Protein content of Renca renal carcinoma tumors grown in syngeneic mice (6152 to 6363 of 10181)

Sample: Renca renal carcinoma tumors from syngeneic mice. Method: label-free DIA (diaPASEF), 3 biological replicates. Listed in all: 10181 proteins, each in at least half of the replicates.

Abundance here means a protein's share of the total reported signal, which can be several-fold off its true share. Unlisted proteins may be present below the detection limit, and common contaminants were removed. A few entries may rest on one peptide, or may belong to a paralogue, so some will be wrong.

6152. Tcf25 Ribosome quality control complex subunit TCF25  8.6 ppm
6153. Pmf1 Polyamine-modulated factor 1  8.6 ppm
6154. Dynlt2b Dynein light chain Tctex-type protein 2B  8.6 ppm
6155. Vegfa Vascular endothelial growth factor A, long form  8.6 ppm
6156. Rdh10 Retinol dehydrogenase 10  8.6 ppm
6157. Wdr76 WD repeat-containing protein 76  8.6 ppm
6158. Lrrc45 Leucine-rich repeat-containing protein 45  8.6 ppm
6159. Nusap1 Nucleolar and spindle-associated protein 1  8.5 ppm
6160. Tipin TIMELESS-interacting protein  8.5 ppm
6161. Dusp12 Dual specificity protein phosphatase 12  8.5 ppm
6162. Abca3 Phospholipid-transporting ATPase ABCA3  8.5 ppm
6163. Rbck1 RanBP-type and C3HC4-type zinc finger-containing protein 1  8.5 ppm
6164. Heg1 Protein HEG homolog 1  8.5 ppm
6165. Tacc2 Transforming acidic coiled-coil-containing protein 2  8.5 ppm
6166. Lrrc8c Volume-regulated anion channel subunit LRRC8C  8.5 ppm
6167. Smarcal1 SWI/SNF-related matrix-associated actin-dependent regulator of chromatin subfamily A-like protein 1  8.5 ppm
6168. Clk3 Dual specificity protein kinase CLK3  8.5 ppm
6169. Rbm19 Probable RNA-binding protein 19  8.5 ppm
6170. Nfatc1 Nuclear factor of activated T-cells, cytoplasmic 1  8.5 ppm
6171. Arl5a ADP-ribosylation factor-like protein 5A  8.5 ppm
6172. Gxylt2 Glucoside xylosyltransferase 2  8.5 ppm
6173. Ephb3 Ephrin type-B receptor 3  8.5 ppm
6174. Hps5 BLOC-2 complex member HPS5  8.5 ppm
6175. Rab30 Ras-related protein Rab-30  8.5 ppm
6176. Ubr7 Putative E3 ubiquitin-protein ligase UBR7  8.5 ppm
6177. Usf2 Upstream stimulatory factor 2  8.5 ppm
6178. Tlk1 Serine/threonine-protein kinase tousled-like 1  8.5 ppm
6179. Fhl1 Four and a half LIM domains protein 1  8.5 ppm
6180. Katna1 Katanin p60 ATPase-containing subunit A1  8.5 ppm
6181. Gtf2h3 General transcription factor IIH subunit 3  8.5 ppm
6182. Cyb5r2 NADH-cytochrome b5 reductase 2  8.5 ppm
6183. Etv6 Transcription factor ETV6  8.5 ppm
6184. Urgcp Up-regulator of cell proliferation  8.5 ppm
6185. Pros1 Vitamin K-dependent protein S  8.5 ppm
6186. Atxn1l Ataxin-1-like  8.5 ppm
6187. Tubgcp4 Gamma-tubulin complex component 4  8.4 ppm
6188. Arhgap12 Rho GTPase-activating protein 12  8.4 ppm
6189. Qrich1 Transcriptional regulator QRICH1  8.4 ppm
6190. Cebpzos Protein CEBPZOS  8.4 ppm
6191. Bud13 BUD13 homolog  8.4 ppm
6192. Masp1 Mannan-binding lectin serine protease 1  8.4 ppm
6193. Accs 1-aminocyclopropane-1-carboxylate synthase-like protein 1  8.4 ppm
6194. Cfap298 Cilia- and flagella-associated protein 298  8.4 ppm
6195. Rbm33 RNA-binding protein 33  8.4 ppm
6196. Slc10a7 Sodium/bile acid cotransporter 7  8.4 ppm
6197. Tada3 Transcriptional adapter 3  8.4 ppm
6198. Ube2j2 Ubiquitin-conjugating enzyme E2 J2  8.4 ppm
6199. Cd59a CD59A glycoprotein  8.4 ppm
6200. Aldh1a1 Aldehyde dehydrogenase 1A1  8.4 ppm
6201. Fibp Acidic fibroblast growth factor intracellular-binding protein  8.4 ppm
6202. Parp2 Poly [ADP-ribose] polymerase 2  8.4 ppm
6203. Dph6 Diphthine--ammonia ligase  8.4 ppm
6204. Vwa1 von Willebrand factor A domain-containing protein 1  8.4 ppm
6205. Orc2 Origin recognition complex subunit 2  8.3 ppm
6206. Wdfy3 WD repeat and FYVE domain-containing protein 3  8.3 ppm
6207. Znf593 Zinc finger protein 593  8.3 ppm
6208. Spen Msx2-interacting protein  8.3 ppm
6209. Dcaf5 DDB1- and CUL4-associated factor 5  8.3 ppm
6210. Pigh Phosphatidylinositol N-acetylglucosaminyltransferase subunit H  8.3 ppm
6211. Rnf25 E3 ubiquitin-protein ligase RNF25  8.3 ppm
6212. Large1 Xylosyl- and glucuronyltransferase LARGE1  8.3 ppm
6213. Nckipsd NCK-interacting protein with SH3 domain  8.3 ppm
6214. Pxdn Peroxidasin homolog  8.3 ppm
6215. Ntpcr Cancer-related nucleoside-triphosphatase homolog  8.3 ppm
6216. Hps3 BLOC-2 complex member HPS3  8.3 ppm
6217. Bcr Breakpoint cluster region protein  8.3 ppm
6218. Fgfr1op2 FGFR1 oncogene partner 2 homolog  8.3 ppm
6219. Ogg1 N-glycosylase/DNA lyase  8.3 ppm
6220. Snx24 Sorting nexin-24  8.3 ppm
6221. Thap12 52 kDa repressor of the inhibitor of the protein kinase  8.3 ppm
6222. Gpx7 Glutathione peroxidase 7  8.3 ppm
6223. Senp1 Sentrin-specific protease 1  8.3 ppm
6224. Mmtag2 Multiple myeloma tumor-associated protein 2 homolog  8.3 ppm
6225. Tmcc3 Transmembrane and coiled-coil domain protein 3  8.3 ppm
6226. Hdac10 Polyamine deacetylase HDAC10  8.3 ppm
6227. Tmem222 Transmembrane protein 222  8.3 ppm
6228. Zc3h4 Zinc finger CCCH domain-containing protein 4  8.3 ppm
6229. Ube2s Ubiquitin-conjugating enzyme E2 S  8.2 ppm
6230. Nfatc2 Nuclear factor of activated T-cells, cytoplasmic 2  8.2 ppm
6231. Pdzd11 PDZ domain-containing protein 11  8.2 ppm
6232. Ctif CBP80/20-dependent translation initiation factor  8.2 ppm
6233. Pfn2 Profilin-2  8.2 ppm
6234. Tmem62 Transmembrane protein 62  8.2 ppm
6235. Icam2 Intercellular adhesion molecule 2  8.2 ppm
6236. Pphln1 Periphilin-1  8.2 ppm
6237. Cwc25 Pre-mRNA-splicing factor CWC25 homolog  8.2 ppm
6238. Rsrp1 Arginine/serine-rich protein 1  8.2 ppm
6239. Nfia Nuclear factor 1 A-type  8.2 ppm
6240. Ccne1 G1/S-specific cyclin-E1  8.2 ppm
6241. Gpatch1 G patch domain-containing protein 1  8.2 ppm
6242. Aplp2 Amyloid beta precursor like protein 2  8.2 ppm
6243. Ptpn14 Tyrosine-protein phosphatase non-receptor type 14  8.2 ppm
6244. Phrf1 PHD and RING finger domain-containing protein 1  8.2 ppm
6245. Prpf18 Pre-mRNA-splicing factor 18  8.2 ppm
6246. Prrc2b Protein PRRC2B  8.2 ppm
6247. Coil Coilin  8.2 ppm
6248. Calhm2 Calcium homeostasis modulator protein 2  8.2 ppm
6249. Tdg G/T mismatch-specific thymine DNA glycosylase  8.2 ppm
6250. Mapre3 Microtubule-associated protein RP/EB family member 3  8.2 ppm
6251. Pigo GPI ethanolamine phosphate transferase 3, catalytic subunit  8.2 ppm
6252. Mettl5 rRNA N(6)-adenosine-methyltransferase METTL5  8.1 ppm
6253. Cnnm2 Metal transporter CNNM2  8.1 ppm
6254. Atp2b4 Plasma membrane calcium-transporting ATPase 4  8.1 ppm
6255. Fam89b Leucine repeat adapter protein 25  8.1 ppm
6256. Pusl1 tRNA pseudouridine synthase-like 1  8.1 ppm
6257. Slc39a6 Zinc transporter ZIP6  8.1 ppm
6258. Cd200 OX-2 membrane glycoprotein  8.1 ppm
6259. Cand2 Cullin-associated NEDD8-dissociated protein 2  8.1 ppm
6260. Senp7 Sentrin-specific protease 7  8.1 ppm
6261. Prkcb Protein kinase C beta type  8.1 ppm
6262. Rbmx RNA-binding motif protein, X chromosome  8.1 ppm
6263. Fras1 Extracellular matrix organizing protein FRAS1  8.1 ppm
6264. Agap3 Arf-GAP with GTPase, ANK repeat and PH domain-containing protein 3  8.1 ppm
6265. Pank3 Pantothenate kinase 3  8.1 ppm
6266. Dmxl2 DmX-like protein 2  8.1 ppm
6267. Fbxl15 F-box/LRR-repeat protein 15  8.1 ppm
6268. Myo10 Unconventional myosin-X  8.1 ppm
6269. Hspa12b Heat shock 70 kDa protein 12B  8.1 ppm
6270. Scaf1 Splicing factor, arginine/serine-rich 19  8.1 ppm
6271. Tmem184b Transmembrane protein 184B  8.1 ppm
6272. Recql ATP-dependent DNA helicase Q1  8.1 ppm
6273. Shoc2 Leucine-rich repeat protein SHOC-2  8.1 ppm
6274. Naa40 N-alpha-acetyltransferase 40  8.1 ppm
6275. Ears2 Nondiscriminating glutamyl-tRNA synthetase EARS2, mitochondrial  8.1 ppm
6276. Oasl2 2'-5'-oligoadenylate synthase-like protein 2  8.1 ppm
6277. B4gat1 Beta-1,4-glucuronyltransferase 1  8.1 ppm
6278. F10 Coagulation factor X  8.1 ppm
6279. Ift43 Intraflagellar transport protein 43 homolog  8.1 ppm
6280. Abat 4-aminobutyrate aminotransferase, mitochondrial  8.1 ppm
6281. Kctd5 BTB/POZ domain-containing protein KCTD5  8 ppm
6282. Taf2 Transcription initiation factor TFIID subunit 2  8 ppm
6283. Exosc5 Exosome complex component RRP46  8 ppm
6284. Trim11 E3 ubiquitin-protein ligase TRIM11  8 ppm
6285. Q5XFZ0 UPF0711 protein C18orf21 homolog  8 ppm
6286. Ythdc2 3'-5' RNA helicase YTHDC2  8 ppm
6287. Mef2d Myocyte-specific enhancer factor 2D  8 ppm
6288. Scara5 Scavenger receptor class A member 5  8 ppm
6289. Dipk2a Divergent protein kinase domain 2A  8 ppm
6290. Zdhhc5 Palmitoyltransferase ZDHHC5  8 ppm
6291. Cox10 Protoheme IX farnesyltransferase, mitochondrial  8 ppm
6292. Pex26 Peroxisome assembly protein 26  8 ppm
6293. Znf318 Zinc finger protein 318  8 ppm
6294. Ttc19 Tetratricopeptide repeat protein 19, mitochondrial  8 ppm
6295. Fam32a Protein FAM32A  8 ppm
6296. Sin3b Paired amphipathic helix protein Sin3b  8 ppm
6297. Ggt7 Glutathione hydrolase 7  8 ppm
6298. Ints15 Integrator complex subunit 15  8 ppm
6299. Mettl21A Protein N-lysine methyltransferase METTL21A  8 ppm
6300. Prepl Prolyl endopeptidase-like  8 ppm
6301. Wdr59 GATOR2 complex protein WDR59  8 ppm
6302. Znf512 Zinc finger protein 512  8 ppm
6303. Cd209b CD209 antigen-like protein B  8 ppm
6304. Fgd3 FYVE, RhoGEF and PH domain-containing protein 3  8 ppm
6305. P01723 Ig lambda-1 chain V region  8 ppm
6306. Slc35a3 UDP-N-acetylglucosamine transporter  8 ppm
6307. Wwtr1 WW domain-containing transcription regulator protein 1  7.9 ppm
6308. Slc2a6 Solute carrier family 2, facilitated glucose transporter member 6  7.9 ppm
6309. Usp30 Ubiquitin carboxyl-terminal hydrolase 30  7.9 ppm
6310. Hexd Hexosaminidase D  7.9 ppm
6311. Mterf4 Transcription termination factor 4, mitochondrial  7.9 ppm
6312. Mgat4b Alpha-1,3-mannosyl-glycoprotein 4-beta-N-acetylglucosaminyltransferase B  7.9 ppm
6313. Sbno2 Protein strawberry notch homolog 2  7.9 ppm
6314. Tnfaip2 Tumor necrosis factor alpha-induced protein 2  7.9 ppm
6315. Spidr DNA repair-scaffolding protein  7.9 ppm
6316. Slc20a2 Sodium-dependent phosphate transporter 2  7.9 ppm
6317. Ppp1r2 Protein phosphatase inhibitor 2  7.9 ppm
6318. Hnf1a Hepatocyte nuclear factor 1-alpha  7.9 ppm
6319. Q8C5K5 Uncharacterized protein CXorf38 homolog  7.9 ppm
6320. Plpp1 Phospholipid phosphatase 1  7.9 ppm
6321. Tbl1xr1 F-box-like/WD repeat-containing protein TBL1XR1  7.9 ppm
6322. Kif21b Kinesin-like protein KIF21B  7.9 ppm
6323. Pmvk Phosphomevalonate kinase  7.9 ppm
6324. Hpdl 4-hydroxyphenylpyruvate dioxygenase-like protein  7.9 ppm
6325. Arl11 ADP-ribosylation factor-like protein 11  7.9 ppm
6326. Spin1 Spindlin-1  7.9 ppm
6327. Sgce Epsilon-sarcoglycan  7.9 ppm
6328. Mbl2 Mannose-binding protein C  7.9 ppm
6329. Cmklr1 Chemerin-like receptor 1  7.9 ppm
6330. Rgs19 Regulator of G-protein signaling 19  7.9 ppm
6331. Zdhhc6 Palmitoyltransferase ZDHHC6  7.9 ppm
6332. Tjap1 Tight junction-associated protein 1  7.9 ppm
6333. Cfap36 Cilia- and flagella-associated protein 36  7.9 ppm
6334. Ckap2 Cytoskeleton-associated protein 2  7.9 ppm
6335. Map3k6 Mitogen-activated protein kinase kinase kinase 6  7.9 ppm
6336. Golim4 Golgi integral membrane protein 4  7.9 ppm
6337. Pdcd2l Programmed cell death protein 2-like  7.9 ppm
6338. Cnep1r1 Nuclear envelope phosphatase-regulatory subunit 1  7.8 ppm
6339. Atp8b2 Phospholipid-transporting ATPase ID  7.8 ppm
6340. Trps1 Zinc finger transcription factor Trps1  7.8 ppm
6341. Tle3 Transducin-like enhancer protein 3  7.8 ppm
6342. Mapre2 Microtubule-associated protein RP/EB family member 2  7.8 ppm
6343. Ccr2 C-C chemokine receptor type 2  7.8 ppm
6344. Dennd1a DENN domain-containing protein 1A  7.8 ppm
6345. B3galnt2 UDP-GalNAc:beta-1,3-N-acetylgalactosaminyltransferase 2  7.8 ppm
6346. Extl3 Exostosin-like 3  7.8 ppm
6347. Aen Apoptosis-enhancing nuclease  7.8 ppm
6348. Zmym4 Zinc finger MYM-type protein 4  7.8 ppm
6349. Arhgef18 Rho guanine nucleotide exchange factor 18  7.8 ppm
6350. Mug2 Murinoglobulin-2  7.8 ppm
6351. Ggact Gamma-glutamylaminecyclotransferase  7.8 ppm
6352. Zeb1 Zinc finger E-box-binding homeobox 1  7.8 ppm
6353. Hmg20a High mobility group protein 20A  7.8 ppm
6354. Vamp5 Vesicle-associated membrane protein 5  7.8 ppm
6355. Abcc2 ATP-binding cassette sub-family C member 2  7.8 ppm
6356. Mis12 Protein MIS12 homolog  7.8 ppm
6357. Cmtm3 CKLF-like MARVEL transmembrane domain-containing protein 3  7.8 ppm
6358. Atn1 Atrophin-1  7.8 ppm
6359. Sap30 Histone deacetylase complex subunit SAP30  7.8 ppm
6360. Znf507 Zinc finger protein 507  7.8 ppm
6361. Stard4 StAR-related lipid transfer protein 4  7.8 ppm
6362. Sh3kbp1 SH3 domain-containing kinase-binding protein 1  7.8 ppm
6363. Kalrn Kalirin  7.7 ppm